Title: H2-T23 – H-2 class I histocompatibility antigen, D-37 alpha chain, Mus musculus [P06339]

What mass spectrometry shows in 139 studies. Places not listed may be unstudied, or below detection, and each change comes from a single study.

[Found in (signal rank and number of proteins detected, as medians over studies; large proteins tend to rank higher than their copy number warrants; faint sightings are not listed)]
• spinal cord macrophages; no. 130 of 8400 (1 study)
• kidney glomerulus; no. 490 of 8800 (1 study)
• Th2 cells; no. 1200 of 7200 (2 studies)
• activated CD4+ T cells; no. 1200 of 4600 (2 studies, 1200 to 1300)
• mast cells; no. 1700 of 6600 (1 study)
• bone marrow inflammatory monocytes; no. 1700 of 6700 (1 study)
• hematopoietic progenitor cells; no. 1700 of 6600 (1 study)
• hepatocytes; no. 1800 of 6600 (3 studies, 1500 to 4900)
• Paneth cells; no. 1500 of 4600 (1 study)
• cortical thymic epithelial cells; no. 1300 of 2900 (1 study)
• Paneth cells (Mus musculus with Salmonella enterica); no. 1600 of 4600 (1 study)
• glomerulus; no. 2000 of 7400 (2 studies, 1900 to 2100)
• colon; no. 2200 of 8200 (4 studies, 1600 to 4900)
• liver sinusoidal endothelial cells; no. 2000 of 6500 (1 study)
• T-cell blasts; no. 1600 of 4100 (1 study)
• CD8+ T cells; no. 2200 of 6600 (13 studies, middle half 1800 to 3300)
• intestinal crypts; no. 1900 of 4100 (1 study)
• bone marrow-derived dendritic cells (Mus musculus with Murine coronavirus); no. 1500 of 2600 (1 study)
• bone marrow-derived dendritic cells; no. 1500 of 2600 (1 study)
• intestinal epithelial cells; no. 2600 of 7300 (1 study)
• naive CD4+ T cells; no. 2000 of 4200 (2 studies, 1900 to 2100)
• natural killer cells; no. 2100 of 4600 (2 studies, 1400 to 2800)
• skin fibroblasts; no. 2300 of 5400 (1 study)
• activated B cells; no. 2800 of 7800 (2 studies, 1600 to 4000)
• brain endothelial cells; no. 2700 of 7200 (1 study)
• intestine; no. 2800 of 7600 (3 studies, 2600 to 3100)
• activated splenocytes; no. 2300 of 5000 (1 study)
• bone marrow-derived macrophages; no. 2600 of 6200 (6 studies, 1900 to 3300)
• induced regulatory T cells; no. 2000 of 3800 (1 study)
• glomeruli; no. 3300 of 9700 (1 study)
• kidney; no. 3000 of 7400 (3 studies, 1300 to 4800)
• small intestine epithelium; no. 2500 of 4900 (1 study)
• γδT17 cells; no. 2900 of 6100 (1 study)
• T cells; no. 3100 of 6800 (2 studies, 2700 to 3600)
• colon epithelial cells; no. 3200 of 6800 (3 studies, 2800 to 5400)
• Th17 cells; no. 3100 of 6000 (1 study)
• microglia; no. 3800 of 8500 (2 studies, 1100 to 6500)
• cytotoxic T cells; no. 3300 of 6700 (4 studies, 2500 to 3400)
• lymph node T cells; no. 3400 of 7000 (1 study)
• lung tumor; no. 3200 of 5500 (1 study)
• pericytes; no. 3100 of 5000 (1 study)
• spleen; no. 3900 of 8100 (7 studies, 2300 to 5100)
• ileum; no. 3400 of 6100 (1 study)
• liver-recruited macrophages; no. 3000 of 4600 (1 study)
• CD4+ T cells; no. 3700 of 7100 (6 studies, 2600 to 3800)
• cortical GFP-negative cells; no. 3000 of 4700 (1 study)
• small intestine; no. 3700 of 6900 (1 study)
• cultured microglia; no. 3700 of 7000 (1 study)
• ML-1 cells; no. 3700 of 7000 (1 study)
• liver; no. 3700 of 6800 (19 studies, middle half 2100 to 4300)
• jejunum; no. 4000 of 7600 (2 studies, 3800 to 4200)
• peritoneal macrophages; no. 3800 of 6800 (1 study)
• hepatoma cells; no. 4300 of 8600 (1 study)
• thymus; no. 4300 of 7900 (2 studies, 3600 to 4900)
• B cells; no. 4100 of 7000 (2 studies, 3700 to 4400)
• lung; no. 4800 of 9400 (2 studies, 2900 to 6700)
• MutuDC cells; no. 3600 of 5200 (1 study)
• thoracic aorta; no. 4500 of 7900 (1 study)
• femur; no. 4100 of 6200 (1 study)
• splenic red pulp macrophages; no. 4200 of 6400 (1 study)
• forearm bone; no. 4300 of 6400 (1 study)
• gonadal white adipocytes; no. 5000 of 7600 (1 study)
• IMG microglial cells; no. 5100 of 7700 (2 studies, 4700 to 5600)

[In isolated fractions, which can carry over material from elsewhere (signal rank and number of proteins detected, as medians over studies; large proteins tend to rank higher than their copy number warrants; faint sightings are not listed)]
• T-cell blasts, exosomes; no. 730 of 3100 (1 study)
• bone marrow, membranes; no. 2100 of 8500 (1 study)

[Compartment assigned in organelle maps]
• plasma membrane; liver

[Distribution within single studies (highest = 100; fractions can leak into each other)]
• cultured microglia 100, microglia 32, BV-2 cells 21

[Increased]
• LPS + IL-4 stimulation vs naive, in primary B cells from mouse lymph nodes, activated in culture: 6.8-fold (n=3)
• activated vs naive, in primary B cells from mouse lymph nodes: 2-fold (n=3)
• LPS and IL-4 (24 h) vs naive, in CD19+ B cells sorted from lymph nodes of adult C57BL/6 mice: 3.3-fold (n=3)
• TLR9 ligand added vs none, in wild-type B cells stimulated with anti-IgM and anti-CD40, in splenic CD23+ B cells from mice, purified and stimulated in vitro: 1.3-fold (n=4)
• TLR9 ligand added vs none, in Rock1 knockout B cells stimulated with anti-IgM and anti-CD40, in splenic CD23+ B cells from mice, purified and stimulated in vitro: 1.4-fold (n=4)
• anti-CD40 (40 h) vs naive, in B cells purified from lymph nodes of adult C57BL/6 mice: 2-fold (n=3)
• anti-CD40 + IL-4 (40 h) vs naive, in B cells purified from lymph nodes of adult C57BL/6 mice: 3.4-fold (n=3)
• anti-IgM + anti-CD40 (40 h) vs naive, in B cells purified from lymph nodes of adult C57BL/6 mice: 3-fold (n=3)
• anti-IgM + anti-CD40 + IL-4 (40 h) vs naive, in B cells purified from lymph nodes of adult C57BL/6 mice: 3.9-fold (n=3)
• anti-IgM + IL-4 (40 h) vs naive, in B cells purified from lymph nodes of adult C57BL/6 mice: 2.9-fold (n=3)
• GATA-2 -77 enhancer mutant vs wild type, in FACS-sorted blood progenitor cells from mice: 3.1-fold (n=3)
• LPS (10 ng/ml, 24 h) vs untreated, in bone marrow-derived macrophages differentiated in vitro with M-CSF from C57BL/6J mice: 2.7-fold (n=4)
• CD3/CD28 activation for 24 h vs non-stimulated, empty vector, in primary CD4+ T cells from mice transduced with an empty vector: 2-fold (n=4)
• CD3/CD28 activation for 48 h vs non-stimulated, empty vector, in primary CD4+ T cells from mice transduced with an empty vector: 2.1-fold (n=4)
• CD3/CD28 stimulation for 48 h vs not stimulated, Foxk1 knockout, in CD8+ T cells from wild-type mice: 1.9-fold (n=4)
• DSS colitis day 80 vs healthy, in decellularized extracellular matrix of colon from mice: 2.4-fold (n=5)
• wild-type C. rodentium-attached cells (6 dpi) vs uninfected, in EpCAM+ colonic epithelial cells sorted from distal colon of C57BL/6 mice: 1.3-fold (n=3)
• treated vs untreated, in distal colon of mice: 2.5-fold (n=8)
• LPS (24 h) vs untreated, in wild type cells, in immortalized adult-derived mouse microglial (IMG) cells: 1.6-fold (n=3)
• LPS (24 h) vs untreated, in Kdm5b knockout cells, in immortalized adult-derived mouse microglial (IMG) cells: 2.1-fold (n=3)
• wild-type Citrobacter rodentium infection vs uninfected, in intestinal epithelial cells isolated from the colon of mice: 1.9-fold (n=2)
• liver-specific Uox knockout vs control, in kidney of mice with hepatocyte-specific Uox deletion and control mice: 1.6-fold (n=6)
• CDAHFD vs regular chow, in liver of mice: 1.8-fold (n=6)
• CGI-58 ASO vs control ASO, both on CDAHFD, in liver of mice fed a choline-deficient, L-amino acid-defined, high-fat diet: 1.6-fold (n=6)
• hepatocyte-specific Atg7 knockout vs control, in cytoplasmic fraction of livers from 3-month-old C57BL/6 mice: 3.1-fold
• 450 mOsm/l medium vs 350 mOsm/l control, both at 37 °C, in quiescent primary lung fibroblasts from mice, grown to confluence in culture: 1.6-fold (n=2)
• Neisseria OMVs (50 µg/mL, 24 h) vs PBS, in mouse macrophages in culture: 3.4-fold (n=3)
• LPS (100 ng/ml, 24 h) vs untrained, in macrophages differentiated in culture from mouse Hoxb8 progenitors with M-CSF: 5.6-fold (n=4)
• poly(I:C) (10 µg/ml, 24 h) vs untrained, in macrophages differentiated in culture from mouse Hoxb8 progenitors with M-CSF: 5.1-fold (n=4)
• APP NL-G-F knock-in vs wild type, 12 months old, in CD11b-positive microglia isolated from cerebrum of mice: 2.2-fold (n=3)
• CpG vs mock, in MutuDC dendritic cell line from mouse: 2.2-fold (n=3)
• bafilomycin A1 vs mock, in MutuDC dendritic cell line from mouse: 4-fold (n=3)
• cerulein-induced acute pancreatitis vs sham, in pancreas of mice: 1.8-fold (n=6)
• DMXAA (4 h) vs DMSO, in serum-free conditioned medium of mouse RAW264.7 macrophage cells: 5.3-fold (n=3)
• single LPS stimulation (6 h) vs untreated, in serum-free culture medium (secretome) of mouse RAW264.7 macrophages: 2.5-fold (n=4)
• IFN-γ activation vs resting, in phagosomes isolated from RAW264.7 mouse macrophages: 23-fold (n=3)
• LPS vs untreated, in ROSA control knockout cells, in RAW264.7-Dox-Cas9 mouse macrophage cells with Cas9 induced by doxycycline: 4.8-fold (n=3)
• 4 weeks vs 1 week of age, in spleen of C57BL/6J mice: 1.6-fold (n=10)
• Stat3 S727 mutant vs wild type, in in vitro differentiated Th17 T cells from mouse: 2.4-fold (n=4)
• IL-1β and IL-23 (psoriatic) vs IL-7 alone (homeostatic), in in vitro-expanded IL-17-producing γδ T cells from mouse lymph nodes: 1.5-fold (n=12)

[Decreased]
• trametinib plus nintedanib (3 days) vs untreated, in secreted proteins in concentrated culture supernatant of mouse 9091 pancreatic cancer cells: quantified only in 9091 control (n=3)
• PD184352 (2 uM) vs no inhibitor, both GP33-stimulated for 24 h, in CD8 T cells sorted from lymph nodes of P14 TCR-transgenic mice after in vitro peptide stimulation: 2-fold (n=3)
• cycloheximide vs none, during 4.5 h anti-CD3 restimulation, Usp30 knockout, in in vitro activated cytotoxic T lymphocytes from mouse, maintained in IL-2: 1.9-fold (n=4)
• medium from Atg7 knockout adipocytes vs medium from wild type adipocytes, both on high-fat diet, in medium conditioned for 24 h by gonadal white adipose tissue adipocytes from high-fat-diet-fed mice: 2.9-fold (n=4)
• low arginine vs normal arginine medium, both with DMSO, in mouse MBEC4 brain microvascular endothelial cells: 2.3-fold (n=3)
• low arginine vs normal arginine medium, both with GCN2iB, in mouse MBEC4 brain microvascular endothelial cells: 1.5-fold (n=3)
• BB94 vs DMSO, in conditioned medium of cultured pancreatic cancer cells derived from KPCP mouse tumors: quantified only in DMSO (n=3)
• repeated LPS stimulation (LPS-tolerant) vs single LPS stimulation, in serum-free culture medium (secretome) of mouse RAW264.7 macrophages: 2.7-fold (n=4)
• Psmb7 knockout vs ROSA control knockout, untreated, in RAW264.7-Dox-Cas9 mouse macrophage cells with Cas9 induced by doxycycline: 2.3-fold (n=3)
• Psmb7 knockout vs ROSA control knockout, both stimulated with LPS, in RAW264.7-Dox-Cas9 mouse macrophage cells with Cas9 induced by doxycycline: 1.7-fold (n=3)
• cold (5 °C) vs thermoneutral (30 °C), 3 weeks, in subcutaneous white adipose tissue of male C57BL/6J mice: 1.9-fold (n=5)

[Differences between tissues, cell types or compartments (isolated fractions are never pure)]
• villi vs crypts, both pair-fed, in Mus musculus: 2-fold higher (n=7)
• pDC vs cDC2, in Mus musculus: 1.6-fold higher (n=4)
• exosomes vs parental cell lysate, in Mus musculus T-cell blasts: 71-fold higher (n=3)

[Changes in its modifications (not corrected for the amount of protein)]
• K356 ubiquitination (K-ε-GG remnant) (P06339): high-fat diet vs low-fat diet, in liver of mice: quantified only in low-fat diet (n=5)